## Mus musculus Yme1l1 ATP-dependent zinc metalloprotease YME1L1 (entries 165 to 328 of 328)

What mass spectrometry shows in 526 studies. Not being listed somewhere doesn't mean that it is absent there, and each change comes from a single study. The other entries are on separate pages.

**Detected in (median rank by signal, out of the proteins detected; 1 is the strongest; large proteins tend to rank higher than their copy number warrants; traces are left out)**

* gonadal white adipocytes | no. 3000 of 7600 (1 study)
* MIN6 cells | no. 2600 of 5600 (2 studies, 1800 to 3400)
* astrocytes | no. 2900 of 6800 (2 studies, 2200 to 3500)
* colon (Mus musculus with Citrobacter rodentium) | no. 2400 of 4700 (1 study)
* lineage-negative bone marrow cells | no. 2200 of 4000 (1 study)
* stomach | no. 3100 of 7700 (3 studies, 2300 to 3800)
* large intestine | no. 3000 of 7300 (1 study)
* left atrium | no. 2600 of 5300 (2 studies, 2000 to 3200)
* retina | no. 2700 of 5900 (4 studies, 1000 to 4600)
* skeletal muscle | no. 2300 of 4200 (6 studies, 1400 to 4000)
* kidney medullary cells | no. 2300 of 4200 (1 study)
* naive CD8+ T cells | no. 2500 of 4700 (2 studies, 2000 to 2900)
* Hoxb8-derived neutrophils | no. 2200 of 3900 (1 study)
* right atrium | no. 2700 of 5500 (2 studies, 2100 to 3300)
* pancreas | no. 3100 of 7400 (2 studies, 3100 to 3200)
* glomerulus | no. 2400 of 4200 (3 studies, 1900 to 3100)
* GT1-7 cells | no. 2200 of 3700 (1 study)
* mIMCD-3 cells | no. 2600 of 5100 (2 studies, 2400 to 2800)
* iKras PDAC cells | no. 2700 of 5100 (1 study)
* Paneth cells (Mus musculus with Salmonella enterica) | no. 2500 of 4600 (1 study)
* calvaria | no. 2500 of 4600 (1 study)
* ileum | no. 2900 of 6100 (1 study)
* splenic red pulp macrophages | no. 3000 of 6400 (1 study)
* mesangial cells | no. 2300 of 3500 (1 study)
* mast cells | no. 3100 of 6600 (1 study)
* gonadal adipose tissue | no. 3100 of 6400 (1 study)
* kidney glomerulus | no. 3600 of 8800 (1 study)
* hippocampus | no. 3000 of 6000 (17 studies, middle half 2600 to 3500)
* intestine | no. 3400 of 7600 (3 studies, 1500 to 4400)
* ventral tegmental area | no. 2200 of 3200 (1 study)
* epididymal white adipose tissue | no. 3100 of 6200 (3 studies, 2700 to 4900)
* pancreatic cancer organoids | no. 2800 of 5100 (1 study)
* Paneth cells | no. 2700 of 4600 (1 study)
* skin fibroblasts | no. 2900 of 5400 (1 study)
* muscle-tendon junction | no. 2300 of 3400 (1 study)
* ovary | no. 3300 of 6900 (2 studies, 3000 to 3500)
* subcutaneous white adipose tissue | no. 3100 of 6100 (3 studies, 3100 to 4200)
* inhibitory forebrain neurons | no. 2500 of 3800 (1 study)
* glomerular endothelial cells | no. 2600 of 4000 (1 study)
* testis | no. 3400 of 7200 (5 studies, 740 to 5000)
* proximal colon | no. 3100 of 5900 (1 study)
* lung tumor | no. 2900 of 5000 (2 studies, 2400 to 3400)
* brain | no. 3100 of 6000 (23 studies, middle half 2600 to 3700)
* hypothalamus | no. 3400 of 6700 (4 studies, 3200 to 4000)
* forebrain excitatory neurons | no. 2800 of 4700 (1 study)
* activated CD4+ T cells | no. 2800 of 4600 (2 studies, 2500 to 3200)
* distal colon | no. 3200 of 6000 (1 study)
* calvarial osteoblasts | no. 2900 of 4800 (1 study)
* visceral adipose tissue | no. 3900 of 8700 (1 study)
* aorta | no. 2700 of 4200 (2 studies, 2100 to 3300)
* subcutaneous adipose tissue | no. 4000 of 8700 (1 study)
* sperm | no. 3000 of 4700 (2 studies, 2500 to 3400)
* cultured microglia | no. 3600 of 7000 (1 study)
* microglia | no. 3400 of 6300 (5 studies, 3100 to 4000)
* prefrontal cortex | no. 3400 of 6300 (2 studies, 3200 to 3600)
* sciatic nerve | no. 3700 of 7000 (3 studies, 2900 to 4100)
* MII oocytes | no. 3200 of 5200 (2 studies, 2900 to 3500)
* late 2-cell embryo | no. 3200 of 5200 (2 studies, 2900 to 3600)
* late 1-cell embryo | no. 3200 of 5200 (2 studies, 3000 to 3500)
* peritoneal macrophages | no. 3700 of 6800 (1 study)
* cultured hippocampal neurons | no. 3000 of 4400 (1 study)
* marginal zone B cells | no. 3200 of 4900 (1 study)
* splenic marginal zone B cells | no. 3200 of 4900 (1 study)
* cecum | no. 2900 of 4200 (1 study)
* spinal cord stem cell cultures | no. 3200 of 4900 (1 study)
* lung | no. 3700 of 6300 (11 studies, middle half 3300 to 4100)
* neural retina | no. 3700 of 6200 (2 studies, 2900 to 4500)
* neocortex | no. 3500 of 5100 (1 study)
* cortex | no. 4600 of 6700 (1 study)

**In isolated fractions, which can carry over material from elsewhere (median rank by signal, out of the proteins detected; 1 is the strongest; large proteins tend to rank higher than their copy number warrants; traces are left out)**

* C2C12 cells, nucleus | no. 420 of 5800 (1 study)
* B16-F10 cells, protein aggregates | no. 280 of 1400 (1 study)
* heart, mitochondria | no. 360 of 2100 (2 studies, 240 to 470)
* kidney, integral membranes | no. 330 of 1700 (1 study)
* heart, membranes | no. 660 of 4900 (1 study)
* brown adipose tissue, mitochondria | no. 520 of 2900 (2 studies, 350 to 680)
* spleen, integral membranes | no. 470 of 2200 (1 study)
* GT1-7 cells, mitochondria | no. 610 of 3400 (1 study)
* kidney, mitochondria | no. 440 of 1600 (1 study)
* hippocampus, autophagic vesicles | no. 530 of 1800 (1 study)
* mesothelial cells, membranes | no. 970 of 6000 (1 study)
* small intestinal epithelial cells, membranes | no. 1000 of 6400 (1 study)
* tail tendon, soluble fraction | no. 640 of 2600 (1 study)
* brown adipocytes, mitochondria | no. 740 of 3200 (1 study)
* bone marrow, membranes | no. 1200 of 8500 (1 study)
* primary hepatocytes, insoluble fraction | no. 630 of 2200 (1 study)
* embryonic stem cells, nucleus | no. 1100 of 6700 (1 study)
* intestinal organoids, mitochondria | no. 800 of 2700 (1 study)
* T-cell blasts, exosomes | no. 920 of 3100 (1 study)
* hepatic stellate cells, membranes | no. 1100 of 3900 (1 study)
* brain microvessels, microvascular fragments | no. 2000 of 9100 (1 study)
* liver, cytoplasm | no. 1900 of 6600 (1 study)
* cerebral cortex, synaptoneurosomes | no. 2300 of 8600 (1 study)

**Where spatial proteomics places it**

* mitochondrion | cortical neurons, primary neurons, liver, E14TG2a cells, RAW264.7 cells

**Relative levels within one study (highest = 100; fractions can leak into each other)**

* kidney 100, thymus 57, lung 43, spleen 39
* blastocyst 100, morula 52, 8-cell embryo 26, 4-cell embryo 16, down to late 1-cell embryo 10
* BV-2 cells 100, cultured microglia 30, microglia 12
* kidney 100, liver 77, brain 50
* heart 100, bone marrow 97, skeletal muscle 88, spleen 87, down to lung 42
* paw skin 100, dorsal spinal cord 23, sciatic nerve 18, dorsal root ganglion 18
* fractions of 4T1 cells: blebbisomes 100, motile vesicles 67, 2800 g pellet 27, large extracellular vesicles 10, down to small extracellular vesicles 2

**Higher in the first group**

* mouse oocytes and preimplantation embryos | 8-cell embryo vs 4-cell embryo | 1.7-fold (n=3)
* primary B cells from mouse lymph nodes, activated in culture | LPS + IL-4 stimulation vs naive | 3.1-fold (n=3)
* primary B cells from mouse lymph nodes | activated vs naive | 2.7-fold (n=3)
* CD19+ B cells sorted from lymph nodes of adult C57BL/6 mice | LPS and IL-4 (24 h) vs naive | 2.1-fold (n=3)
* B cells purified from lymph nodes of adult C57BL/6 mice | anti-CD40 + IL-4 (40 h) vs naive | 1.9-fold (n=3)
* B cells purified from lymph nodes of adult C57BL/6 mice | anti-IgM (40 h) vs naive | 2.5-fold (n=3)
* B cells purified from lymph nodes of adult C57BL/6 mice | anti-IgM + anti-CD40 (40 h) vs naive | 2.7-fold (n=3)
* B cells purified from lymph nodes of adult C57BL/6 mice | anti-IgM + anti-CD40 + IL-4 (40 h) vs naive | 2.6-fold (n=3)
* B cells purified from lymph nodes of adult C57BL/6 mice | anti-IgM + IL-4 (40 h) vs naive | 2.2-fold (n=3)
* blastocysts from C57BL/6J female x PWK/PhJ male mice, cultured in vitro from 8-cell embryos vs full-grown oocytes of C57BL/6J female mice | blastocyst vs full-grown oocyte | 16-fold (n=2)
* crude mitochondrial fraction from brown adipose tissue of adult mice | cold (6 °C) for 3 days vs thermoneutrality (30 °C) | 1.6-fold (n=3)
* crude mitochondrial fraction from brown adipose tissue of adult mice | cold (6 °C) for 7 days vs thermoneutrality (30 °C) | 1.8-fold (n=3)
* CD8+ T cells from wild-type mice | CD3/CD28 stimulation for 48 h vs not stimulated, Foxk1 knockout | 2.4-fold (n=4)
* EpCAM+ colonic epithelial cells sorted from distal colon of C57BL/6 mice | wild-type C. rodentium-attached cells (6 dpi) vs uninfected | 1.3-fold (n=3)
* EpCAM+ colonic epithelial cells sorted from distal colon of C57BL/6 mice | CRM12 C. rodentium-attached cells (6 dpi) vs uninfected | 1.4-fold (n=3)
* mouse embryonic stem cell-derived gastruloids | 96 h vs 0 h | 1.6-fold (n=3)
* Percoll-purified mitochondria from hearts of mice | Polrmt knockout vs control | 2.7-fold (n=9)
* Percoll-purified mitochondria from hearts of mice | Tfam knockout vs control | 1.7-fold (n=2)
* Percoll-purified mitochondria from hearts of mice | Mterf4 knockout vs control | 1.9-fold (n=4)
* Percoll-purified mitochondria from hearts of mice | Lrpprc knockout vs control | 2-fold (n=3)
* Percoll-purified mitochondria from hearts of mice | Twnk knockout vs control | 1.8-fold (n=3)
* kidney of C57BL/6J mice | 4 weeks vs 1 week of age | 1.6-fold (n=10)
* mitochondria isolated from liver of adult C3H/HeJ mice | DEN-induced tumor vs saline-treated liver | 1.6-fold (n=8)
* liver of mice | liver-specific Lonp1 knockout vs wild type | 1.6-fold (n=3)
* quiescent primary lung fibroblasts from mice, grown to confluence in culture | 32 °C vs 37 °C, both in 350 mOsm/l medium | 1.3-fold (n=2)
* oocyte-like cells (mini-oocytes) induced in culture from mouse embryonic stem cells vs fully grown oocytes collected from ovaries of mice | 4F mini-oocytes (day 21) vs in vivo fully grown oocytes | 2.1-fold (n=3)
* oocyte-like cells (mini-oocytes) induced in culture from mouse embryonic stem cells vs fully grown oocytes collected from ovaries of mice | 8F mini-oocytes (day 21) vs in vivo fully grown oocytes | 2.1-fold (n=3)
* mouse oocytes and preimplantation embryos | morula vs 8-cell embryo | 1.9-fold (n=3)
* naive CD4+ T cells purified from spleens of mice | 24 h activation with anti-CD3/CD28 vs resting, young mice | 14-fold (n=3)
* conditioned medium from ex vivo cultured perigonadal adipose tissue of adult male C57BL/6J mice | overfeeding-induced obesity vs ad libitum obesity | 1.7-fold (n=5)
* primary hepatocytes isolated from liver of adult male C57BL/6NTac mice and 2D-cultured vs liver of adult male C57BL/6NTac mice | 24 h 2D culture of primary hepatocytes vs whole liver | 3.7-fold (n=8)
* subcutaneous white adipose tissue of male C57BL/6J mice | cold (5 °C) vs thermoneutral (30 °C), 3 weeks | 1.8-fold (n=5)

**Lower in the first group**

* splenic follicular B cells from mice, sorted and activated in culture with anti-IgM and IL-4 for 24 h | Myc knockout vs control | 1.6-fold (n=3)
* primary B cells from mouse lymph nodes | MYCi361 vs untreated, both activated | 1.9-fold (n=3)
* mouse Ba/F3 cells expressing FLT3-ITD with the insertion in the juxtamembrane domain | quizartinib (24 h) vs untreated | 1.7-fold (n=4)
* in vitro activated cytotoxic T lymphocytes from mouse, maintained in IL-2 | Usp30 knockout vs wild type, IL-2 maintained | 6-fold (n=4)
* in vitro activated cytotoxic T lymphocytes from mouse, maintained in IL-2 | Usp30 knockout vs wild type, both restimulated with anti-CD3 for 4.5 h | 5.5-fold (n=4)
* in vitro activated cytotoxic T lymphocytes from mouse, maintained in IL-2 | Usp30 knockout vs wild type, both restimulated with anti-CD3 for 4.5 h plus cycloheximide | 6.6-fold (n=4)
* immortalized bone-marrow-derived macrophages from mice | Pam3CSK4 priming then transfected lipid IVa vs untreated | quantified only in Untreated (n=3)
* kidney lysosomal fractions of mice | AEP knockout vs wild type | 1.7-fold (n=3)
* cytoplasmic fraction of livers from 3-month-old C57BL/6 mice | hepatocyte-specific Atg7 knockout vs control | 1.7-fold
* mouse NIH/3T3 fibroblasts | cycloheximide vs control | 3.5-fold (n=4)
* oocytes isolated from mouse ovaries | postnatal day 10 vs day 5 | 1.6-fold (n=6)
* oocytes isolated from mouse ovaries | postnatal day 15 vs day 10 | 2-fold (n=6)

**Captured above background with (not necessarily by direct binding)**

* BiCAP GFP-trap pull-downs of FAM134B1-Venus fragment complexes from C2C12 myotubes | FAM134B1/FAM134B2 complex pull-down vs uninduced control | 2.4-fold (n=4)
* affinity pull-downs from cultured mouse cells | TUBA4A pull-down vs GFP alone | quantified only in TUBA4A bait (n=8)
* anti-FLAG pull-downs from Atg7 knockout mouse embryonic fibroblasts | ATG7(2) pull-down vs empty vector pull-down | 5.2-fold (n=3)
* anti-FLAG pull-downs from Eif4a2-knockout mouse embryonic stem cells | FLAG-Eif4a2 PTC pull-down vs empty FLAG vector | 4.6-fold (n=3)

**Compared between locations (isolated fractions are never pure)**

* extracellular vesicles from mouse 4T1 breast cancer cells | MoVes vs small EVs | 31-fold higher (n=3)
* extracellular vesicles from mouse 4T1 breast cancer cells | MoVes vs large EVs | 5.8-fold higher (n=3)
* Mus musculus | isolated brain endothelial cells vs full brain tissue | 2.8-fold higher (n=4)
* Mus musculus | kidney vs brain | 1.7-fold higher (n=2)
* Mus musculus | kidney vs brain | 2-fold higher (n=2)
* Mus musculus nuclear extract | kidney vs liver, ZT7 | 1.9-fold higher (n=3)
* heart tissue of mice | left atrium vs left ventricle | 1.8-fold lower (n=3)
* Mus musculus | liver vs brain | 1.5-fold higher (n=2)
* Mus musculus | lung vs kidney | 2.6-fold lower (n=3)
* Mus musculus nuclear extract | lung vs liver, ZT10 | 2.1-fold lower (n=3)
* Mus musculus | preCFU-E vs preMegE, both wild type | 1.7-fold higher (n=3)
* Mus musculus T-cell blasts | TIS vs parental cell lysate | 4.4-fold lower (n=3)
* Mus musculus T-cell blasts | exosomes vs parental cell lysate | 3.4-fold lower (n=3)

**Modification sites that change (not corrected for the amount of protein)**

* S220 phosphorylation (Q96TA2): Erk1-knockout, Erk2-null mouse embryonic stem cells expressing analogue-sensitive Erk2 Q103A and inducible cRAF-ErT2 | 4OHT induction of cRAF-ErT2 (2 h) vs non-induced, both with DMSO | 2.9-fold higher (n=3)
* S220 phosphorylation (Q96TA2): Erk1-knockout, Erk2-null mouse embryonic stem cells expressing analogue-sensitive Erk2 Q103A and inducible cRAF-ErT2 | 1-NM-PP1 vs DMSO pretreatment, both with 4OHT induction | 3.1-fold lower (n=3)
* S646 phosphorylation (O88967): ULK1/ULK2 double knockout mouse embryonic fibroblasts | human ULK1 re-expression vs vector control, both starved in HBSS | 8.7-fold higher (n=5)